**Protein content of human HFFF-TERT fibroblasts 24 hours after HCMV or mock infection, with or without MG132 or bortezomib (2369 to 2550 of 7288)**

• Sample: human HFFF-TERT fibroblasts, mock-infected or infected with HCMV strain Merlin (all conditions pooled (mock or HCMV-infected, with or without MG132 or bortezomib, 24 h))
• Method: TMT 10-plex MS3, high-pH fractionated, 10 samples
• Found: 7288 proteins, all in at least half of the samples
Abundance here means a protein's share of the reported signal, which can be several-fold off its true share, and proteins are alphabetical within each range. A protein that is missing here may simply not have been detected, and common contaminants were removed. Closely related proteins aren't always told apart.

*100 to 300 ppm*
• AAK1
• AARSD1
• ATP11C
• BUD31
• CALCOCO1
• CLUH
• CNOT10
• COL11A1
• COPS8
• COX7C
• CPT1A
• DDX41
• EML1
• FNTA
• GNL3
• GTF3C5
• MDN1
• MEAK7
• MPP1
• MRPS7
• NAA25
• NAA50
• NDUFV2
• NOSIP
• PATL1
• PPIF
• PRPSAP2
• PYCR1
• QKI
• RASA2
• RBM3
• REPS1
• SFXN1
• TERF2IP
• TRIM21
• TRPV2
• TTC17
• TXNDC17
• UBR2
• USP19
• USP4

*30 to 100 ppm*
• ABI1
• ABR
• AGFG1
• AKR1C3
• APPL1
• ARHGAP31
• ARHGEF7
• ARID1B
• ARPC4
• ARRB1
• ASH2L
• BCAT1
• C1QBP
• CALCOCO2
• CARMIL1
• CDC23
• CELF1
• COG4
• COLEC12
• CPSF2
• CRIM1
• CRKL
• CROT
• CSNK2A1
• CTNNA2
• CTTNBP2NL
• CWF19L1
• DBT
• DCAF13
• DCTD
• DDAH2
• DDX31
• DDX50
• DIAPH2
• DNAJC1
• DNAJC11
• DNAJC2
• DNAJC21
• DUT
• ECI1
• EIF3K
• ERICH1
• ETHE1
• FABP5
• FAM177A1
• FBXO22
• FGF2
• FMN2
• FMNL3
• GAR1
• GPATCH1
• GPATCH4
• GPHN
• H1-10
• H6PD
• HAT1
• HERC5
• HM13
• HSD17B11
• ILVBL
• IRGQ
• KDM1A
• LACTB
• LAS1L
• LDLR
• MAD1L1
• MAN2B1
• MAP1S
• MFN1
• MLLT11
• MOSPD2
• MRTO4
• MT-CO2
• MTPN
• MX2
• MYG1
• NAA35
• NBN
• NDUFS3
• NEDD8
• NFXL1
• NR3C1
• NRBP1
• NUMB
• NUP160
• P3H3
• PALS1
• PEX19
• PHAX
• PHF14
• PHF6
• PIBF1
• PIK3R4
• PLBD2
• PLEKHA5
• PLEKHO2
• PNKP
• POLA1
• POLD1
• PPIH
• PPP6C
• PRKAG1
• PRKD1
• PSMB8
• PSME3IP1
• PTRH2
• PURA
• Q6ZSR9, Uncharacterized protein FLJ45252
• RAB5A
• RANBP1
• RBBP5
• RFC4
• RIPOR1
• RPS6KA3
• RRAS2
• RTF1
• SDF4
• SIN3B
• SLIT2
• SMARCD2
• SMU1
• STX4
• STX5
• SYNC
• TBC1D2
• TBL1XR1
• TFIP11
• TKFC
• TNPO3
• TRIM56
• UBR1
• USP28
• USP34
• USP39
• USP53
• WDR48
• WDR5
• YTHDF2
• ZC3H13
• ZCCHC8
• ZFYVE1